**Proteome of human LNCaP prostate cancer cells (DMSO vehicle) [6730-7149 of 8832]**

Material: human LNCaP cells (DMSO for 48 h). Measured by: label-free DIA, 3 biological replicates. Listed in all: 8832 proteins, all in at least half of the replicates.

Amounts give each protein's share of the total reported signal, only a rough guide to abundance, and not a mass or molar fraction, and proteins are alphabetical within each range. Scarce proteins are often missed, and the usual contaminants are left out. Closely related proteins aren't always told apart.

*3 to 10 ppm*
ABCC5 (ATP-binding cassette sub-family C member 5)
ABCD4 (Lysosomal cobalamin transporter ABCD4)
ABHD17A (Alpha/beta hydrolase domain-containing protein 17A)
ABITRAM (Protein Abitram)
ABL2 (Tyrosine-protein kinase ABL2)
ACAA2 (3-ketoacyl-CoA thiolase, mitochondrial)
ACBD6 (Acyl-CoA-binding domain-containing protein 6)
ACOT1 (Acyl-coenzyme A thioesterase 1)
ADAM22 (Disintegrin and metalloproteinase domain-containing protein 22)
AHCYL2 (Adenosylhomocysteinase 3)
AHNAK2 (Protein AHNAK2)
AJUBA (LIM domain-containing protein ajuba)
AKAP7 (A-kinase anchor protein 7 isoform gamma)
AMBRA1 (Activating molecule in BECN1-regulated autophagy protein 1)
AMOT (Angiomotin)
ANGEL2 (Protein angel homolog 2)
ANKIB1 (Ankyrin repeat and IBR domain-containing protein 1)
ANKRD39 (Ankyrin repeat domain-containing protein 39)
ANTXR1 (Anthrax toxin receptor 1)
AP1S2 (AP-1 complex subunit sigma-2)
AP5S1 (AP-5 complex subunit sigma-1)
APLP1 (Amyloid beta precursor like protein 1)
ARHGEF17 (Rho guanine nucleotide exchange factor 17)
ARL14EP (ARL14 effector protein)
ARL15 (ADP-ribosylation factor-like protein 15)
ARMC9 (LisH domain-containing protein ARMC9)
ARMCX5 (Armadillo repeat-containing X-linked protein 5)
ARSK (Arylsulfatase K)
ASPHD1 (Aspartate beta-hydroxylase domain-containing protein 1)
AUP1 (Lipid droplet-regulating VLDL assembly factor AUP1)
B4GALNT4 (N-acetyl-beta-glucosaminyl-glycoprotein 4-beta-N-acetylgalactosaminyltransferase 1)
B4GALT2 (Beta-1,4-galactosyltransferase 2)
BACH1 (Transcription regulator protein BACH1)
BBS7 (BBSome complex member BBS7)
BCAR3 (Breast cancer anti-estrogen resistance protein 3)
BCDIN3D (RNA 5'-monophosphate methyltransferase)
BCOR (BCL-6 corepressor)
BDP1 (Transcription factor TFIIIB component B'' homolog)
BICRAL (BRD4-interacting chromatin-remodeling complex-associated protein-like)
BRI3BP (BRI3-binding protein)
BRIP1 (Fanconi anemia group J protein)
C1GALT1 (Glycoprotein-N-acetylgalactosamine 3-beta-galactosyltransferase 1)
C1GALT1C1 (C1GALT1-specific chaperone 1)
C2CD3 (C2 domain-containing protein 3)
C9orf85 (Uncharacterized protein C9orf85)
CAMKK2 (Calcium/calmodulin-dependent protein kinase kinase 2)
CASC3 (Protein CASC3)
CASKIN2 (Caskin-2)
CBX7 (Chromobox protein homolog 7)
CCDC174 (Coiled-coil domain-containing protein 174)
CCDC59 (Thyroid transcription factor 1-associated protein 26)
CCDC85B (Coiled-coil domain-containing protein 85B)
CCNE2 (G1/S-specific cyclin-E2)
CCNT2 (Cyclin-T2)
CDC6 (Cell division control protein 6 homolog)
CDCA2 (Cell division cycle-associated protein 2)
CDCA3 (Cell division cycle-associated protein 3)
CDT1 (DNA replication factor Cdt1)
CEMIP2 (Cell surface hyaluronidase CEMIP2)
CENPN (Centromere protein N)
CHMP4C (Charged multivesicular body protein 4c)
CHST14 (Carbohydrate sulfotransferase 14)
CIAO2B (Cytosolic iron-sulfur assembly component 2B)
CILK1 (Serine/threonine-protein kinase ICK)
CLASRP (CLK4-associating serine/arginine rich protein)
CLCN6 (H(+)/Cl(-) exchange transporter 6)
CLDN3 (Claudin-3)
CLK1 (Dual specificity protein kinase CLK1)
CLN6 (Ceroid-lipofuscinosis neuronal protein 6)
CMC4 (Cx9C motif-containing protein 4)
CMPK2 (UMP-CMP kinase 2, mitochondrial)
CMTM4 (CKLF-like MARVEL transmembrane domain-containing protein 4)
CNKSR1 (Connector enhancer of kinase suppressor of ras 1)
CNTLN (Centlein)
COQ10B (Coenzyme Q-binding protein COQ10 homolog B, mitochondrial)
CPNE2 (Copine-2)
CRBN (Protein cereblon)
CREB3L4 (Cyclic AMP-responsive element-binding protein 3-like protein 4)
CRLF3 (Cytokine receptor-like factor 3)
CROCC (Rootletin)
CRY1 (Cryptochrome-1)
CSNK1G3 (Casein kinase I isoform gamma-3)
CUL7 (Cullin-7)
DAB2IP (Disabled homolog 2-interacting protein)
DALRD3 (DALR anticodon-binding domain-containing protein 3)
DCAF10 (DDB1- and CUL4-associated factor 10)
DCLK2 (Serine/threonine-protein kinase DCLK2)
DENND2B (DENN domain-containing protein 2B)
DEPDC1B (DEP domain-containing protein 1B)
DHRS2 (Dehydrogenase/reductase SDR family member 2, mitochondrial)
DNAH8 (Dynein axonemal heavy chain 8)
DNAJC28 (DnaJ homolog subfamily C member 28)
DQX1 (ATP-dependent RNA helicase homolog DQX1)
DTL (Denticleless protein homolog)
DUX3 (Putative double homeobox protein 3)
EIF2AK1 (Eukaryotic translation initiation factor 2-alpha kinase 1)
ELAC1 (Zinc phosphodiesterase ELAC protein 1)
ELMO2 (Engulfment and cell motility protein 2)
ENTPD4 (Ectonucleoside triphosphate diphosphohydrolase 4)
EPHB2 (Ephrin type-B receptor 2)
ERCC5 (DNA excision repair protein ERCC-5)
ERN1 (Serine/threonine-protein kinase/endoribonuclease IRE1)
ESCO1 (N-acetyltransferase ESCO1)
ESCO2 (N-acetyltransferase ESCO2)
ETFBKMT (Electron transfer flavoprotein beta subunit lysine methyltransferase)
ETV3 (ETS translocation variant 3)
ETV6 (Transcription factor ETV6)
EVI5 (Ecotropic viral integration site 5 protein homolog)
FAAP100 (Fanconi anemia core complex-associated protein 100)
FAM118A (Protein FAM118A)
FAM133B (Protein FAM133B)
FAM169A (Soluble lamin-associated protein of 75 kDa)
FAM193A (Protein FAM193A)
FAM193A
FBXL12 (F-box/LRR-repeat protein 12)
FBXO46 (F-box only protein 46)
FBXW4 (F-box/WD repeat-containing protein 4)
FGD4 (FYVE, RhoGEF and PH domain-containing protein 4)
FKBP14 (Peptidyl-prolyl cis-trans isomerase FKBP14)
FMO4 (Dimethylaniline monooxygenase [N-oxide-forming] 4)
FRS2 (Fibroblast growth factor receptor substrate 2)
FUT8 (Alpha-(1,6)-fucosyltransferase)
FZD1 (Frizzled-1)
GARRE1 (Granule associated Rac and RHOG effector protein 1)
GAS2L3 (GAS2-like protein 3)
GCNT2 (N-acetyllactosaminide beta-1,6-N-acetylglucosaminyl-transferase)
GIGYF1 (GRB10-interacting GYF protein 1)
GPC4 (Glypican-4)
GPRC5C (G-protein coupled receptor family C group 5 member C)
GSPT2 (Eukaryotic peptide chain release factor GTP-binding subunit ERF3B)
HACE1 (E3 ubiquitin-protein ligase HACE1)
HAUS1 (HAUS augmin-like complex subunit 1)
HAUS7 (HAUS augmin-like complex subunit 7)
HDAC4 (Histone deacetylase 4)
HECA (Headcase protein homolog)
HELB (DNA helicase B)
HEMK1 (MTRF1L release factor glutamine methyltransferase)
HERPUD2 (Homocysteine-responsive endoplasmic reticulum-resident ubiquitin-like domain member 2 protein)
HEXD (Hexosaminidase D)
HIF1AN (Hypoxia-inducible factor 1-alpha inhibitor)
ICE1 (Little elongation complex subunit 1)
ICE2 (Little elongation complex subunit 2)
IFT52 (Intraflagellar transport protein 52 homolog)
IFT57 (Intraflagellar transport protein 57 homolog)
IKBIP (Inhibitor of nuclear factor kappa-B kinase-interacting protein)
IL1F10 (Interleukin-1 family member 10)
ING3 (Inhibitor of growth protein 3)
INPP5J (Phosphatidylinositol 4,5-bisphosphate 5-phosphatase A)
INTS6L (Integrator complex subunit 6-like)
IQSEC2 (IQ motif and SEC7 domain-containing protein 2)
JMJD1C (Probable JmjC domain-containing histone demethylation protein 2C)
KANSL3 (KAT8 regulatory NSL complex subunit 3)
KAT5 (Histone acetyltransferase KAT5)
KATNIP (Katanin-interacting protein)
KCNN2 (Small conductance calcium-activated potassium channel protein 2)
KDM4C (Lysine-specific demethylase 4C)
KDM8 (Bifunctional peptidase and arginyl-hydroxylase JMJD5)
KLHDC10 (Kelch domain-containing protein 10)
KLHL12 (Kelch-like protein 12)
KMT2C (Histone-lysine N-methyltransferase 2C)
LDAF1 (Lipid droplet assembly factor 1)
LDLRAP1 (Low density lipoprotein receptor adapter protein 1)
LENG1 (Leukocyte receptor cluster member 1)
LIAT1 (Protein LIAT1)
LIN52 (Protein lin-52 homolog)
LIN7A (Protein lin-7 homolog A)
LIPT1 (Lipoyl amidotransferase LIPT1, mitochondrial)
LIPT2 (Octanoyl-[acyl-carrier-protein]:protein N-octanoyltransferase LIPT2, mitochondrial)
LMBRD2 (G-protein coupled receptor-associated protein LMBRD2)
LMO7 (LIM domain only protein 7)
LONRF2 (LON peptidase N-terminal domain and RING finger protein 2)
LRFN3 (Leucine-rich repeat and fibronectin type-III domain-containing protein 3)
MACO1 (Macoilin)
MAD2L1BP (MAD2L1-binding protein)
MAF1 (Repressor of RNA polymerase III transcription MAF1 homolog)
MAGEA12 (Melanoma-associated antigen 12)
MAGEE1 (Melanoma-associated antigen E1)
MAN1A1 (Mannosyl-oligosaccharide 1,2-alpha-mannosidase IA)
MAN2A2 (Alpha-mannosidase 2x)
MAP1A (Microtubule-associated protein 1A)
MAP9 (Microtubule-associated protein 9)
MAST2 (Microtubule-associated serine/threonine-protein kinase 2)
MBP (Myelin basic protein)
MCM10 (Protein MCM10 homolog)
MCM8 (DNA helicase MCM8)
MEAF6 (Chromatin modification-related protein MEAF6)
MED28 (Mediator of RNA polymerase II transcription subunit 28)
MED9 (Mediator of RNA polymerase II transcription subunit 9)
MEF2A (Myocyte-specific enhancer factor 2A)
MFHAS1 (Malignant fibrous histiocytoma-amplified sequence 1)
MGAT4B (Alpha-1,3-mannosyl-glycoprotein 4-beta-N-acetylglucosaminyltransferase B)
MGAT5 (Alpha-1,6-mannosylglycoprotein 6-beta-N-acetylglucosaminyltransferase A)
MGRN1 (E3 ubiquitin-protein ligase MGRN1)
MIER2 (Mesoderm induction early response protein 2)
MKRN1 (E3 ubiquitin-protein ligase makorin-1)
MKRN3 (E3 ubiquitin-protein ligase makorin-3)
MNX1 (Motor neuron and pancreas homeobox protein 1)
MOB2 (MOB kinase activator 2)
MON1A (Vacuolar fusion protein MON1 homolog A)
MPC1 (Mitochondrial pyruvate carrier 1)
MPPE1 (Metallophosphoesterase 1)
MTCL1 (Microtubule cross-linking factor 1)
MTF2 (Metal-response element-binding transcription factor 2)
MTRF1L (Peptide chain release factor 1-like, mitochondrial)
MTUS1 (Microtubule-associated tumor suppressor 1)
MYO10 (Unconventional myosin-X)
MYRIP (Rab effector MyRIP)
NADK (NAD kinase)
NAPB (Beta-soluble NSF attachment protein)
NAT14 (Probable N-acetyltransferase 14)
NAT8L (N-acetylaspartate synthetase)
NBR1 (Next to BRCA1 gene 1 protein)
NEIL1 (Endonuclease 8-like 1)
NFAT5 (Nuclear factor of activated T-cells 5)
NKIRAS1 (NF-kappa-B inhibitor-interacting Ras-like protein 1)
NRBF2 (Nuclear receptor-binding factor 2)
NRIP1 (Nuclear receptor-interacting protein 1)
NSD1 (Histone-lysine N-methyltransferase, H3 lysine-36 specific)
NUDT7 (Peroxisomal coenzyme A diphosphatase NUDT7)
NUFIP1 (FMR1-interacting protein NUFIP1)
OGFOD3 (2-oxoglutarate and iron-dependent oxygenase domain-containing protein 3)
ORAI1 (Calcium release-activated calcium channel protein 1)
OTUD5 (OTU domain-containing protein 5)
PAIP2 (Polyadenylate-binding protein-interacting protein 2)
PALMD (Palmdelphin)
PANK1 (Pantothenate kinase 1)
PARD6A (Partitioning defective 6 homolog alpha)
PAWR (PRKC apoptosis WT1 regulator protein)
PBX1 (Pre-B-cell leukemia transcription factor 1)
PCDHB5 (Protocadherin beta-5)
PCGF2 (Polycomb group RING finger protein 2)
PCTP (Phosphatidylcholine transfer protein)
PDIA2 (Protein disulfide-isomerase A2)
PEG3 (Paternally-expressed gene 3 protein)
PEX10 (Peroxisome biogenesis factor 10)
PEX2 (Peroxisome biogenesis factor 2)
PEX7 (Peroxisomal targeting signal 2 receptor)
PFKFB3 (6-phosphofructo-2-kinase/fructose-2,6-bisphosphatase 3)
PGAP6 (Post-GPI attachment to proteins factor 6)
PHF21A (PHD finger protein 21A)
PHOSPHO2 (Pyridoxal phosphate phosphatase PHOSPHO2)
PIAS1 (E3 SUMO-protein ligase PIAS1)
PIMREG (Protein PIMREG)
PINX1 (PIN2/TERF1-interacting telomerase inhibitor 1)
PIP4P2 (Type 2 phosphatidylinositol 4,5-bisphosphate 4-phosphatase)
PKMYT1 (Membrane-associated tyrosine- and threonine-specific cdc2-inhibitory kinase)
PLA2G4F (Cytosolic phospholipase A2 zeta)
PLEKHA1 (Pleckstrin homology domain-containing family A member 1)
PLEKHM1 (Pleckstrin homology domain-containing family M member 1)
PLEKHN1 (Pleckstrin homology domain-containing family N member 1)
PLEKHO2 (Pleckstrin homology domain-containing family O member 2)
PLXNB3 (Plexin-B3)
PNISR (Arginine/serine-rich protein PNISR)
PODXL2 (Podocalyxin-like protein 2)
POLD4 (DNA polymerase delta subunit 4)
POLE2 (DNA polymerase epsilon subunit 2)
POLR2M (DNA-directed RNA polymerase II subunit GRINL1A)
POLR3G (DNA-directed RNA polymerase III subunit RPC7)
POM121 (Nuclear envelope pore membrane protein POM 121)
POMT1 (Protein O-mannosyl-transferase 1)
PPP1R37 (Protein phosphatase 1 regulatory subunit 37)
PPP3CC (Serine/threonine-protein phosphatase 2B catalytic subunit gamma isoform)
PRDM15 (PR domain zinc finger protein 15)
PRDM2 (PR domain zinc finger protein 2)
PRELID3A (PRELI domain containing protein 3A)
PROSER3 (Proline and serine-rich protein 3)
PRR11 (Proline-rich protein 11)
PRR14L (Protein PRR14L)
PTPDC1 (Protein tyrosine phosphatase domain-containing protein 1)
PXDN (Peroxidasin homolog)
QSER1 (Glutamine and serine-rich protein 1)
R3HDM2 (R3H domain-containing protein 2)
RAB3IL1 (Guanine nucleotide exchange factor for Rab-3A)
RAB3IP (Rab-3A-interacting protein)
RAD51 (DNA repair protein RAD51 homolog 1)
RAD51AP1 (RAD51-associated protein 1)
RAD54B (DNA repair and recombination protein RAD54B)
RAD54L2 (Helicase ARIP4)
RALGPS2 (Ras-specific guanine nucleotide-releasing factor RalGPS2)
RAVER2 (Ribonucleoprotein PTB-binding 2)
RBCK1 (RanBP-type and C3HC4-type zinc finger-containing protein 1)
RBL2 (Retinoblastoma-like protein 2)
RBM33 (RNA-binding protein 33)
RC3H1 (Roquin-1)
RHBDD1 (Rhomboid-related protein 4)
RHOF (Rho-related GTP-binding protein RhoF)
RIC8B (Chaperone Ric-8B)
RMI1 (RecQ-mediated genome instability protein 1)
RNF170 (E3 ubiquitin-protein ligase RNF170)
RPAIN (RPA-interacting protein)
RPL22L1 (Ribosomal protein eL22-like)
RPS6KC1 (Ribosomal protein S6 kinase delta-1)
RTTN (Rotatin)
SARAF (Store-operated calcium entry-associated regulatory factor)
SARM1 (NAD(+) hydrolase SARM1)
SEC14L1 (SEC14-like protein 1)
SECISBP2 (Selenocysteine insertion sequence-binding protein 2)
SENP1 (Sentrin-specific protease 1)
SERPINH1 (Serpin H1)
SETD9 (SET domain-containing protein 9)
SETX (Probable helicase senataxin)
SFMBT1 (Scm-like with four MBT domains protein 1)
SFR1 (Swi5-dependent recombination DNA repair protein 1 homolog)
SGSM2 (Small G protein signaling modulator 2)
SHARPIN (Sharpin)
SIK3 (Serine/threonine-protein kinase SIK3)
SIRT7 (NAD-dependent protein deacetylase sirtuin-7)
SLC25A37 (Mitoferrin-1)
SLC25A42 (Mitochondrial coenzyme A transporter SLC25A42)
SLC25A44 (Solute carrier family 25 member 44)
SLC25A46 (Mitochondrial outer membrane protein SLC25A46)
SLC2A4 (Solute carrier family 2, facilitated glucose transporter member 4)
SLC6A8 (Sodium- and chloride-dependent creatine transporter 1)
SLC7A6OS (Probable RNA polymerase II nuclear localization protein SLC7A6OS)
SMIM11 (Small integral membrane protein 11)
SNUPN (Snurportin-1)
SORBS1 (Sorbin and SH3 domain-containing protein 1)
SOS1 (Son of sevenless homolog 1)
SP2 (Transcription factor Sp2)
SP3 (Transcription factor Sp3)
SPDEF (SAM pointed domain-containing Ets transcription factor)
SPICE1 (Spindle and centriole-associated protein 1)
SPINDOC (Spindlin interactor and repressor of chromatin-binding protein)
SPNS1 (Protein spinster homolog 1)
SPPL3 (Signal peptide peptidase-like 3)
SRGAP3 (SLIT-ROBO Rho GTPase-activating protein 3)
ST3GAL4 (CMP-N-acetylneuraminate-beta-galactosamide-alpha-2,3-sialyltransferase 4)
STARD5 (StAR-related lipid transfer protein 5)
STING1 (Stimulator of interferon genes protein)
STK11 (Serine/threonine-protein kinase STK11)
STK17B (Serine/threonine-protein kinase 17B)
STK33 (Serine/threonine-protein kinase 33)
SWSAP1 (ATPase SWSAP1)
SYNE4 (Nesprin-4)
SZRD1 (SUZ RNA-binding domain-containing)
TANC2 (Protein TANC2)
TAP2 (Antigen peptide transporter 2)
TAPBPL (Tapasin-related protein)
TBC1D2 (TBC1 domain family member 2A)
TBC1D9 (TBC1 domain family member 9)
TCAIM (T-cell activation inhibitor, mitochondrial)
TEAD4 (Transcriptional enhancer factor TEF-3)
TEC (Tyrosine-protein kinase Tec)
TECPR1 (Tectonin beta-propeller repeat-containing protein 1)
TESK2 (Dual specificity testis-specific protein kinase 2)
TFAP2C (Transcription factor AP-2 gamma)
TFDP1 (Transcription factor Dp-1)
TFPI (Tissue factor pathway inhibitor)
TGFBRAP1 (Transforming growth factor-beta receptor-associated protein 1)
TGIF1 (Homeobox protein TGIF1)
THBS1 (Thrombospondin-1)
TMEM129 (E3 ubiquitin-protein ligase TM129)
TMEM134 (Transmembrane protein 134)
TMEM135 (Transmembrane protein 135)
TMEM14A (Transmembrane protein 14A)
TMEM222 (Transmembrane protein 222)
TPCN1 (Two pore channel protein 1)
TPRN (Taperin)
TRAF3IP1 (TRAF3-interacting protein 1)
TRIM13 (E3 ubiquitin-protein ligase TRIM13)
TRIM38 (E3 ubiquitin-protein ligase TRIM38)
TRIM39 (E3 ubiquitin-protein ligase TRIM39)
TRNAU1AP (tRNA selenocysteine 1-associated protein 1)
TSC1 (Hamartin)
TSKU (Tsukushi)
TSPAN33 (Tetraspanin-33)
TSPYL2 (Testis-specific Y-encoded-like protein 2)
TSTD2 (Thiosulfate sulfurtransferase/rhodanese-like domain-containing protein 2)
TTC3 (E3 ubiquitin-protein ligase TTC3)
TXNDC11 (Thioredoxin domain-containing protein 11)
TYK2 (Non-receptor tyrosine-protein kinase TYK2)
UBE2J1 (Ubiquitin-conjugating enzyme E2 J1)
UBE2L6 (Ubiquitin/ISG15-conjugating enzyme E2 L6)
UBXN2B (UBX domain-containing protein 2B)
UGGT2 (UDP-glucose:glycoprotein glucosyltransferase 2)
UGT1A3 (UDP-glucuronosyltransferase 1A3)
UIMC1 (BRCA1-A complex subunit RAP80)
UPF3A (Regulator of nonsense transcripts 3A)
UQCC4 (Ubiquinol-cytochrome c reductase complex assembly factor 4)
USP30 (Ubiquitin carboxyl-terminal hydrolase 30)
USP37 (Ubiquitin carboxyl-terminal hydrolase 37)
USP6NL (USP6 N-terminal-like protein)
VEZF1 (Vascular endothelial zinc finger 1)
VEZT (Vezatin)
VPS13B (Intermembrane lipid transfer protein VPS13B)
VPS54 (Vacuolar protein sorting-associated protein 54)
WDR62 (WD repeat-containing protein 62)
WDR90 (WD repeat-containing protein 90)
WDSUB1 (WD repeat, SAM and U-box domain-containing protein 1)
WHR1 (Winged helix repair factor 1)
WNK2 (Serine/threonine-protein kinase WNK2)
WNK3 (Serine/threonine-protein kinase WNK3)
XBP1 (X-box-binding protein 1)
YIF1A (Protein YIF1A)
YY1AP1 (YY1-associated protein 1)
ZBTB1 (Zinc finger and BTB domain-containing protein 1)
ZBTB14 (Zinc finger and BTB domain-containing protein 14)
ZBTB41 (Zinc finger and BTB domain-containing protein 41)
ZDHHC4 (Palmitoyltransferase ZDHHC4)
ZFYVE27 (Protrudin)
ZHX1 (Zinc fingers and homeoboxes protein 1)
ZHX3 (Zinc fingers and homeoboxes protein 3)
ZNF106 (Zinc finger protein 106)
ZNF146 (Zinc finger protein OZF)
ZNF189 (Zinc finger protein 189)
ZNF260 (Zinc finger protein 260)
ZNF397 (Zinc finger protein 397)
ZNF507 (Zinc finger protein 507)
ZNF552 (Zinc finger protein 552)
ZNF669 (Zinc finger protein 669)
ZNF672 (Zinc finger protein 672)
ZNF689 (Zinc finger protein 689)
ZNF740 (Zinc finger protein 740)
ZNF747 (Zinc finger protein 747)
ZNF771 (Zinc finger protein 771)
ZNF808 (Zinc finger protein 808)
ZNF845 (Zinc finger protein 845)
ZNF888 (Zinc finger protein 888)
ZNF93 (Zinc finger protein 93)
ZSCAN21 (Zinc finger and SCAN domain-containing protein 21)